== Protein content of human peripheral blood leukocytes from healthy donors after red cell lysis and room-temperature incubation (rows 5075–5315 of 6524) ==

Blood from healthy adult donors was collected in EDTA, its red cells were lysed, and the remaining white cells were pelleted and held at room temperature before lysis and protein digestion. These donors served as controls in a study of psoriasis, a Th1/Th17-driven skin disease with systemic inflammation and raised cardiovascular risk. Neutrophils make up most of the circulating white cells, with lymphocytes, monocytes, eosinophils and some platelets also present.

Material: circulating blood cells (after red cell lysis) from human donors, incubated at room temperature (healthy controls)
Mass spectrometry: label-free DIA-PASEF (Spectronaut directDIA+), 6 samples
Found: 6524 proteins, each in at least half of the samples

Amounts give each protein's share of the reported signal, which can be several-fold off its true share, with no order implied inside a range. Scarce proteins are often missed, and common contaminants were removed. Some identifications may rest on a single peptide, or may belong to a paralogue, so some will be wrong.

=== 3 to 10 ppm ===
Gene	Accession
AAMP	Q13685
ABCB7	O75027
ACP6	Q9NPH0
ACTMAP	Q5BKX5
ACTR5	Q9H9F9
AFTPH	Q6ULP2
AKNA	Q7Z591
AMBP	P02760
ANKLE2	Q86XL3
ANKMY2	Q8IV38
APOBEC3C	Q9NRW3
APTX	Q7Z2E3
ARFRP1	Q13795
ARHGAP12	Q8IWW6
ARHGAP35	Q9NRY4
ARID4A	P29374
ARID4B	Q4LE39
ARLN	Q8WVX3
ATG13	O75143
ATG4B	Q9Y4P1
ATP11C	Q8NB49
ATP13A2	Q9NQ11
ATRX	P46100
BANP	Q8N9N5
BDH2	Q9BUT1
BIN3	Q9NQY0
BSPRY	Q5W0U4
BTN3A2	P78410
BTN3A3	O00478
C1RL	Q9NZP8
C1S	P09871
CBX7	O95931
CCN2	P29279
CDC23	Q9UJX2
CDC42BPB	Q9Y5S2
CEP120	Q8N960
CEP97	Q8IW35
CETN2	P41208
CFDP1	Q9UEE9
CHCHD7	Q9BUK0
CIZ1	Q9ULV3
CLEC16A	Q2KHT3
COMMD2	Q86X83
COMMD3-BMI1	R4GMX3
COQ8A	Q8NI60
COX17	Q14061
CRADD	P78560
CTNNBIP1	Q9NSA3
DAB2	P98082
DAG1	Q14118
DDX50	Q9BQ39
DDX54	Q8TDD1
DDX55	Q8NHQ9
DDX59	Q5T1V6
DEFA3	P59666
DENND2D	Q9H6A0
DGKG	P49619
DHRS11	Q6UWP2
DLG3	Q92796
DMXL1	Q9Y485
DNAAF10	Q96MX6
ELF1	P32519
EPM2AIP1	Q7L775
FAF2	Q96CS3
FBXL20	Q96IG2
FCHSD2	O94868
FER	P16591
FOXO6/FOXO1	A8MYZ6
FXR2	P51116
FYCO1	Q9BQS8
GEMIN2	O14893
GLRX5	Q86SX6
GNE	Q9Y223
GOLIM4	O00461
GOSR2	A0A1W2PPG1
GPR162	Q16538
GPX3	P22352
GRIN2B	Q13224
GRWD1	Q9BQ67
GTF2H2/GTF2H2C	Q13888
GTF3C1	Q12789
GTF3C2	Q8WUA4
GTF3C3	Q9Y5Q9
HAL	P42357
HDAC7	Q8WUI4
HDGFL3	Q9Y3E1
HECTD4	A0A804HJX8
HERC1	Q15751
HLA-DMB	P28068
HLA-DOA	P06340
HMCES	Q96FZ2
HSH2D	Q96JZ2
HSPA6	P17066
IDNK	Q5T6J7
IKZF3	Q9UKT9
IL1RN	P18510
INTS8	Q75QN2
IP6K1	Q92551
IPO11	Q9UI26
IRF2BP2	Q7Z5L9
KATNB1	Q9BVA0
KCTD10	F5GWA4
KDM4B	O94953
KDM5A	P29375
KLF3	P57682
KNTC1	P50748
LIG4	P49917
LIN7C	Q9NUP9
LITAF	Q99732
LSM1	O15116
MAK16	Q9BXY0
MAN2A2	P49641
MAN2B2	Q9Y2E5
MCM2	P49736
MCM4	P33991
MED12	Q93074
MED22	Q15528
MED28	Q9H204
METTL5	Q9NRN9
MGAT2	Q10469
MINDY2	Q8NBR6
MIS12	Q9H081
MLLT1	Q03111
MMAA	Q8IVH4
MRPL1	Q9BYD6
MRPL24	Q96A35
MRPL49	Q13405
MRPS11	P82912
MRPS27	Q92552
MRPS33	Q9Y291
MT-CYB	P00156
MTHFD1L	Q6UB35
MYCT1	Q8N699
NAIP	A0A0G2JNC7
NAPB	Q9H115
NATD1	Q8N6N6
NCAPD2	Q15021
NFATC2	Q13469
NMT2	O60551
NOP10	Q9NPE3
NR2C2AP	Q86WQ0
NSL1	Q96IY1
NSMCE1	Q8WV22
NUB1	Q9Y5A7
NUP153	P49790
OAS1	A0A6Q8PHR1
ODR4	Q5SWX8
PACS2	Q86VP3
PARG	Q86W56
PCMTD1	Q96MG8
PDZD8	Q8NEN9
PEX14	O75381
PHACTR2	O75167
PHF14	O94880
PI3	P19957
PIK3R6	Q5UE93
PKHD1L1	Q86WI1
PLCG1	P19174
PLOD1	Q02809
PLOD3	O60568
POLDIP3	Q9BY77
PON1	P27169
PPIP5K1	Q6PFW1
PPP1R3E	Q9H7J1
PPP1R8	Q12972
PSMG3	Q9BT73
PTCD3	Q96EY7
RBL2	Q08999
RBPMS2	Q6ZRY4
RDH13	Q8NBN7
RHBDD1	Q8TEB9
RHD	Q02161
RIPOR3	Q96MK2
RNF114	Q9Y508
RNF121	Q9H920
RNF149	Q8NC42
RNF214	Q8ND24
RPF2	Q9H7B2
RPP38	P78345
RUNX3	Q13761
SARAF	Q96BY9
SCAF1	Q9H7N4
SCAMP3	O14828
SCO1	O75880
SEPHS2	Q99611
SFXN2	Q96NB2
SH3BP5L	Q7L8J4
SIGLEC10	Q96LC7
SLC25A15	Q9Y619
SLC25A19	Q9HC21
SLC25A44	Q96H78
SLC2A5	P22732
SLC31A1	O15431
SLC33A1	O00400
SLC38A10	Q9HBR0
SLC9A6	Q92581
SMCR8	Q8TEV9
SMG8	Q8ND04
SNX30	Q5VWJ9
SPEN	Q96T58
SSH1	Q8WYL5
STAU2	Q9NUL3
STON2	H0YJ05
STX18	Q9P2W9
TADA3	O75528
TASOR	Q9UK61
TBL2	Q9Y4P3
TGFBR2	P37173
THOC7	Q6I9Y2
TIMM10B	Q9Y5J6
TIMM17B	O60830
TMEM192	Q8IY95
TMEM35B	Q8NCS4
TMEM50B	P56557
TNFRSF1B	P20333
TNFSF14	O43557
TOMM5	Q8N4H5
TOX4	O94842
TP53BP1	Q12888
TRAPPC2/TRAPPC2B	P0DI81
TRIM4	Q9C037
TRMT61A	Q96FX7
TRPM2	O94759
TTC32	Q5I0X7
TUBA3C/TUBA3D	P0DPH7
TUBB3	Q13509
UACA	Q9BZF9
UAP1	Q16222
UBAP1	Q9NZ09
UBN1	Q9NPG3
UHRF2	Q96PU4
USP11	P51784
USP48	Q86UV5
VPS53	Q5VIR6
WAC	Q9BTA9
WASH6P	Q9NQA3
YTHDC1	Q96MU7
ZBTB7A	O95365
ZC3HAV1L	Q96H79
ZC3HC1	Q86WB0
ZNF638	Q14966